Stonin-1 (Ston1) in Mus musculus

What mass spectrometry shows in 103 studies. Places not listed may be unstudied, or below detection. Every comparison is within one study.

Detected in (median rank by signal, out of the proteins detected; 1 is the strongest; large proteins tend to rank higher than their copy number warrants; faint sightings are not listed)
- glomeruli	#1200 of 9700 (1 study)
- thoracic aorta	#1500 of 7900 (1 study)
- cortical astrocytes	#1400 of 6500 (1 study)
- podocytes	#1300 of 5500 (2 studies, 790 to 1900)
- lung fibroblasts	#1600 of 7100 (1 study)
- skin fibroblasts	#1400 of 5400 (1 study)
- LLC cells	#1500 of 5500 (1 study)
- tenocytes	#1700 of 6200 (1 study)
- kidney glomerulus	#2100 of 8800 (1 study)
- liver sinusoidal endothelial cells	#1800 of 6500 (1 study)
- pericytes	#1700 of 5000 (1 study)
- Hepa 1-6 cells	#2300 of 7800 (1 study)
- MH22a cells	#2200 of 6300 (1 study)
- mesangial cells	#1700 of 3500 (1 study)
- ML-1 cells	#2400 of 7000 (1 study)
- glomerular endothelial cells	#1800 of 4000 (1 study)
- sciatic nerve	#2500 of 6400 (5 studies, 990 to 2800)
- liver endothelial cells	#2000 of 4100 (1 study)
- aorta	#2100 of 4400 (3 studies, 1100 to 2900)
- NIH-3T3 cells	#2500 of 6200 (4 studies, 1500 to 4300)
- muscle stem cells	#2800 of 6900 (1 study)
- fibroblasts	#2700 of 6400 (2 studies, 2600 to 2800)
- C2C12 cells	#2800 of 6100 (2 studies, 1200 to 4300)
- E0771 cells	#2800 of 6000 (1 study)
- calvarial osteoblasts	#2500 of 4800 (1 study)
- lung	#2900 of 6300 (13 studies, middle half 2200 to 3100)
- embryonic fibroblasts	#2900 of 6400 (17 studies, middle half 2400 to 3500)
- nucleus pulposus	#2400 of 4300 (1 study)
- spinal cord neural stem cells	#2800 of 5400 (1 study)
- lung adenocarcinoma cells	#2800 of 5500 (1 study)
- glomerulus	#3000 of 6200 (4 studies, 1800 to 4700)
- primary myoblasts	#3100 of 6000 (1 study)
- bEnd.3 cells	#3200 of 5600 (1 study)
- MEF cells	#3100 of 5100 (1 study)
- ovary	#3900 of 7900 (1 study)
- adipose tissue	#3500 of 6500 (1 study)
- mIMCD3 cells	#3200 of 5400 (1 study)
- hepatoma cells	#4100 of 8600 (1 study)
- N9 microglia	#3600 of 6300 (1 study)
- cortical neurons	#3900 of 6900 (1 study)
- iKras PDAC cells	#3500 of 5100 (1 study)
- NSC-34 cells	#4000 of 6300 (1 study)
- cardiac outflow tract	#4000 of 6200 (1 study)
- spleen	#4400 of 7400 (2 studies, 4000 to 4700)
- kidney	#4400 of 7500 (4 studies, 4000 to 5000)
- dorsal root ganglion	#4700 of 7900 (3 studies, 3400 to 4900)
- liver	#4700 of 7500 (4 studies, 4500 to 4900)
- pancreatic cancer cells	#4600 of 7100 (1 study)
- brain endothelial cells	#4700 of 7200 (1 study)
- colon	#5300 of 8800 (3 studies, 5000 to 6300)
- CD8+ T cells	#5300 of 7700 (1 study)
- brain	#6500 of 11000 (1 study)

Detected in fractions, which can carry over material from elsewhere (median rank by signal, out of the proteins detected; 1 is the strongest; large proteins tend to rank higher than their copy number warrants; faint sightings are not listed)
- brain endothelial cells, extracellular vesicles	#940 of 4900 (1 study)

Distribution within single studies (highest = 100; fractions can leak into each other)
- kidney 100, liver 85, brain 43
- sciatic nerve 100, dorsal root ganglion 34, paw skin 22
- fractions of 4T1 cells: small extracellular vesicles 100, motile vesicles 21, large extracellular vesicles 15, blebbisomes 13, down to 2800 g pellet 8

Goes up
- C2C12 mouse myoblast cells | Zbed6 knockout vs wild type | 1.8-fold
- liver of male C57BL/6 mice | CCl4 vs olive oil control | 1.5-fold (n=3)

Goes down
- decellularized extracellular matrix of colon from mice | DSS colitis day 10 vs healthy | 1.9-fold (n=5)
- decellularized extracellular matrix of colon from mice | DSS colitis day 38 vs healthy | 2.2-fold (n=5)
- decellularized extracellular matrix of colon from mice | DSS colitis day 80 vs healthy | 1.8-fold (n=5)
- EpCAM+ colonic epithelial cells sorted from distal colon of C57BL/6 mice | wild-type C. rodentium-attached cells (6 dpi) vs uninfected | 2.3-fold (n=3)
- EpCAM+ colonic epithelial cells sorted from distal colon of C57BL/6 mice | CRM12 C. rodentium-attached cells (6 dpi) vs uninfected | 2.3-fold (n=3)
- mouse embryonic fibroblasts and early iPSC colonies during reprogramming with Yamanaka factors | day 3 vs day 0 of reprogramming, wild-type | 1.9-fold (n=3)
- mouse Hepa1-6 hepatoma cells | 6-AN/Cys@ZIF-8 (24 h) vs untreated | 2-fold (n=4)
- kidney of C57BL/6J mice | 4 weeks vs 1 week of age | 1.7-fold (n=10)
- left ventricle of male C57BL/6J mice | old (20 months) vs young (3 months) | 3.5-fold (n=5)
- liver of male C57BL/6 mice | NPLC0393 vs no NPLC0393, both with CCl4 | 1.4-fold (n=3)
- liver of female Lal-/- (lysosomal acid lipase-deficient) mice | lanifibranor (30 mg/kg, 21 days) vs vehicle | 1.8-fold (n=4)

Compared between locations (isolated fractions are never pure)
- extracellular vesicles from mouse 4T1 breast cancer cells | MoVes vs small EVs | 4.2-fold lower (n=3)
- Mus musculus | kidney vs brain | 2.3-fold higher (n=2)
- Mus musculus | liver vs brain | 1.9-fold higher (n=2)

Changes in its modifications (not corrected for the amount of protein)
- S189 phosphorylation (Q8CDJ8): 3T3-L1 adipocytes differentiated in culture from fibroblasts | BCNU and auranofin (2 h) vs untreated, both stimulated with insulin | 2-fold higher (n=4)
- S189 phosphorylation (Q8CDJ8): 3T3-L1 adipocytes differentiated in culture from fibroblasts | insulin stimulation vs no insulin, both untreated | 2.3-fold lower (n=4)
- S189 phosphorylation (Q8CDJ8): mouse 3T3-L1 adipocytes differentiated in culture | LY2090314 (100 nM, 20 min) vs DMSO | 2.8-fold lower (n=4)
- S189 phosphorylation (Q8CDJ8): mouse 3T3-L1 adipocytes differentiated in culture | TNF vs untreated, both insulin-stimulated | 2.8-fold lower (n=4)
- S189 phosphorylation (Q8CDJ8): ULK1/ULK2 double knockout mouse embryonic fibroblasts | HBSS starvation (1 h) vs fed DMEM, in ULK1-re-expressing cells | 1.7-fold higher (n=5)
- Y2 phosphotyrosine (Q8CDJ8): mouse NMuMG mammary epithelial cells stably expressing the indicated construct | Fgfr2 lacking exon 18 vs full-length Fgfr2 | 2-fold lower (n=3)